== clpP2 ATP-dependent Clp protease proteolytic subunit 2 in Pseudomonas aeruginosa ==

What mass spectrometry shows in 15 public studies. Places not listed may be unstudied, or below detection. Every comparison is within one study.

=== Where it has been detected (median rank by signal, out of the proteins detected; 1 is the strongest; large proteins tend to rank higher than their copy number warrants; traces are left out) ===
  cultured cells [no. 240 of 2800 (11 studies, middle half 160 to 440)]
  cultured cells (Pseudomonas aeruginosa with Pseudomonas phage phiKZ) [no. 990 of 3000 (2 studies, 570 to 1400)]
  intracellular in epithelial cells (Pseudomonas aeruginosa with Homo sapiens) [no. 1500 of 4200 (1 study)]
  cultured cells (Pseudomonas aeruginosa with Pseudomonas phage WCHPA-P1) [no. 1600 of 3400 (1 study)]

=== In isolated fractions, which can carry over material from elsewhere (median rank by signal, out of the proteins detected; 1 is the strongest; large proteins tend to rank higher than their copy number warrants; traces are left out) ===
  cultured cells, membranes [no. 120 of 3600 (1 study)]
  cultured cells, soluble fraction [no. 410 of 2200 (1 study)]

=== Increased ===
  Pseudomonas aeruginosa clinical isolate LESlike1 grown in cation-adjusted Mueller-Hinton broth; hydrogen peroxide (2 h) vs untreated 2 h control: 1.5-fold (n=4)

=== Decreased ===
  Pseudomonas aeruginosa cultured in LB medium to early stationary phase; oxaborole-resistant mutant 5 vs wild type: 2.4-fold (n=4)
  Pseudomonas aeruginosa cultured in LB medium to early stationary phase; oxaborole-resistant mutant 7 vs wild type: 2.4-fold (n=4)
  Pseudomonas aeruginosa cultured in LB medium to early stationary phase; oxaborole-resistant mutant 10 vs wild type: 4.1-fold (n=4)
  Pseudomonas aeruginosa cultured in LB medium to early stationary phase; oxaborole-resistant mutant 11 vs wild type: 6.4-fold (n=4)

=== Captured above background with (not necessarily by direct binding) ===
  streptavidin enrichments of D3 probe-labelled proteins from Pseudomonas aeruginosa PAO1 cells; 20 µM D3 probe enrichment vs DMSO: 6.1-fold (n=4)
  streptavidin enrichments of D3 probe-labelled proteins from Pseudomonas aeruginosa PAO1 cells; 50 µM D3 probe enrichment vs DMSO: 12-fold (n=4)
  streptavidin enrichments of D3 probe-labelled proteins from Pseudomonas aeruginosa PAO1 cells; 100 µM D3 probe enrichment vs DMSO: 20-fold (n=4)